Brown fat phospholipid and sphingolipid profile in sedentary adult male F344 rats

This material is interscapular-type brown adipose tissue from six-month-old male Fischer 344 rats kept as sedentary controls alongside an eight-week progressive treadmill training program; controls stood on a non-moving treadmill for 15 minutes a day, five days a week. Brown fat burns fuel to make heat through mitochondrial uncoupling, so it is rich in mitochondria. The powdered tissue was extracted with isopropanol and analysed by reversed-phase LC–MS in negative ion mode, a setup suited to polar membrane lipids rather than stored triacylglycerols.

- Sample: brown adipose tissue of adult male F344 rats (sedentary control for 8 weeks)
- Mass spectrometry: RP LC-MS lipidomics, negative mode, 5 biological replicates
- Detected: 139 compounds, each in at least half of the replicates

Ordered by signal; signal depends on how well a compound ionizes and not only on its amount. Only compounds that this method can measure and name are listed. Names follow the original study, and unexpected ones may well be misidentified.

rank	compound
1	PE 18:0_20:4
2	PC 16:0_18:2
3	PC 18:0_18:2
4	PE 18:0_18:2
5	PC 16:0_18:1
6	PE 38:5
7	PC 16:0_20:4
8	PC 18:0_20:4
9	PE 18:1_18:2
10	PE 18:0_18:1
11	PC 16:0_20:1 or PC 18:0_18:1
12	PE O-16:1/20:4
13	PE 16:0_20:4
14	PE 18:0_22:6
15	PC 18:1_18:2
16	PI 18:0_20:4
17	PE 16:0_18:2
18	SM 34:1;O2
19	PE O-18:1/20:4
20	PE 18:1_22:6 or PE 18:0_22:7
21	PC 16:0_16:0
22	PE 18:1_18:1
23	LPC 18:0
24	SM 42:2;O2
25	PE 16:0_18:1
26	PC 18:2/18:2
27	PE 18:0_22:5
28	Cer 42:1;O2
29	PE O-18:2/20:4 or PE O-16:1/22:5
30	PE 16:0_22:6
31	Cer 42:2;O2
32	LPC 16:0
33	PS 18:0_20:4
34	PG 16:0_18:1
35	PE 18:2_20:4
36	PE 18:2/18:2
37	PE 18:2_22:6
38	CL 72:8
39	SM 40:1;O2
40	SM 36:1;O2
41	PC 18:2_20:4
42	PC 38:6
43	PE O-16:1/22:4
44	PC 18:0_20:3
45	PI 18:0_18:2
46	PE 18:0_22:4
47	PE 18:0_20:3
48	PE O-38:7
49	PS 18:0_18:2
50	PE 22:4_22:6
51	Cer 34:1;O2
52	PE O-16:2/18:0 or PE O-18:2/16:0
53	PC 18:0_22:6
54	PS 18:0_18:1
55	PC 16:0_18:0
56	PE 20:4_22:4
57	PE O-18:3/18:1
58	Cer 41:1;O2
59	PE O-18:1/22:4
60	CL 72:7
61	PE 16:1_20:4
62	PC O-16:1/20:4
63	PE 18:2_22:5
64	PC 14:0_18:1 or PC 16:0_16:1
65	PE O-16:1_18:2
66	LPE 18:0
67	PE 18:0_20:5
68	PS 18:0_22:6
69	SM 38:1;O2
70	PC 18:0_22:5
71	PE 16:1_18:2
72	PC 18:0_20:2
73	PE O-18:2/18:1
74	PS O-20:3/20:4
75	CL 74:11
76	PE O-18:1/22:5
77	Cer 36:1;O2
78	Cer 40:1;O2
79	PC 20:4_20:4
80	PG 16:0_18:2
81	SM 42:3;O2
82	PE O-18:1/18:2
83	PE 17:0_20:4
84	PI 18:0_18:1
85	PC 16:1_18:2
86	PI 18:0_20:3
87	PC 17:0_18:2
88	PS 18:0_22:4
89	PC 18:0_22:4
90	PC 14:0_16:0
91	PE 19:0_20:4
92	PE 20:4_22:6
93	PS 18:0_22:5
94	PE O-40:8
95	PE O-18:2/18:2
96	CL 74:10
97	SM 43:1;O2
98	Cer 41:2;O2
99	LPC 20:4
100	SM 40:0;O3
101	SM 40:2;O2
102	PC 14:0_18:2
103	LPE 16:0
104	PE O-17:1/20:4
105	PC 18:0/18:0
106	PE 16:1_22:6
107	PE 38:1
108	CL 72:6
109	PE O-18:3_20:4
110	PE 17:0_18:2
111	HexCer 42:1;O2
112	PI 16:0_20:4
113	PE 17:0_18:1
114	PE O-17:1_20:4
115	PG 18:2_18:2
116	PC O-20:5/20:4
117	PE O-18:2/22:4
118	LPE O-15:0
119	PC 17:0_20:4
120	PE O-16:1/22:5
121	FA 22:6
122	PC O-18:1/16:0
123	LPE 20:4
124	PG 18:1_22:6
125	PI 16:0_18:2
126	CL 70:6
127	PS O-20:3/22:4
128	PG 18:2_22:6
129	Cer 38:1;O2
130	PC 16:1_20:4
131	CL 70:7
132	ST 42:1;O3
133	PE 17:0_22:6
134	PE 20:0_20:4
135	PE O-18:1_16:0
136	PC 15:0_20:4
137	HexCer 42:2;O2
138	PE O-40:7
139	HexCer 40:1;O2

The top of the list is made up of diacyl PE and PC species, led by PE 18:0_20:4, followed by PC 16:0_18:2 and PC 18:0_18:2, with polyunsaturated chains common throughout. Cardiolipins such as CL 72:8 are readily detected, consistent with the mitochondrial density of brown fat. Sphingomyelins and very-long-chain ceramides (Cer 42:1 and 42:2) are also among the stronger signals.